== FAU1 – 5-formyltetrahydrofolate cyclo-ligase, Saccharomyces cerevisiae [P40099] ==

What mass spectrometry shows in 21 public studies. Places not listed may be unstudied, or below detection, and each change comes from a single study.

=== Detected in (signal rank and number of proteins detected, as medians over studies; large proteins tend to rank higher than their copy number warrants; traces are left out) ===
• cultured cells — rank 2200 of 3800 (16 studies, middle half 2100 to 2600)

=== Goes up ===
• two-compartment scale-down system with glucose gradients vs single well-mixed chemostat — glucose-limited chemostat cultures of Saccharomyces cerevisiae CEN.PK113-7D — 1.6-fold (n=18)
• 2 h recovery vs YPE growth, wild type — Saccharomyces cerevisiae cells — 1.6-fold (n=3)

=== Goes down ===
• 46 °C for 10 min vs 25 °C — soluble fraction of Saccharomyces cerevisiae cultures — quantified only in 25 °C (n=3)
• 46 °C for 30 min vs 25 °C — soluble fraction of Saccharomyces cerevisiae cultures — quantified only in 25 °C (n=3)
• NatA catalytic subunit (naa10) knockout vs wild type, both in synthetic complete medium at 30 °C — BY4741 yeast cells — 4.5-fold (n=4)
• Sam37 S194E,S199E,T201E phosphomimetic mutant vs wild type, both at 37 °C — mitochondria isolated from Saccharomyces cerevisiae YPH499 cells — 1.7-fold (n=4)

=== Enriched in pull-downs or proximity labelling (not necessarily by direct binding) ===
• Phb2-FLAG pull-down vs untagged wild-type control, LDS elution — anti-FLAG pull-downs from lysed mitochondria of Saccharomyces cerevisiae — 4.3-fold (n=3)